## Amino acids in fasted plasma of sham-operated rats

Rats underwent a sham operation as the control for vertical sleeve gastrectomy, a bariatric procedure that removes most of the stomach and leaves a narrow tube. Blood plasma was taken after an overnight fast, and a targeted GC-MS method quantified free amino acids in micromolar units.

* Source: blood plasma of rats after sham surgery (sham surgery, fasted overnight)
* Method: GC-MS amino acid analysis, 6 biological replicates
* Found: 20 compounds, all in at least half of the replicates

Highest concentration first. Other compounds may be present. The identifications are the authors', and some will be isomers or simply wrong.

1. Glycine
2. Alanine
3. Lysine
4. Serine
5. Threonine
6. Proline
7. Valine
8. Asparagine
9. Leucine
10. Isoleucine
11. Glutamic acid
12. Tryptophan
13. Phenylalanine
14. Tyrosine
15. Methionine
16. Histidine
17. Hydroxyproline
18. Ornithine
19. Aspartic acid
20. 2-Aminoisobutyric acid

Glycine, alanine, lysine, serine and threonine make up the bulk of the measured pool, which is typical of fasting rodent plasma.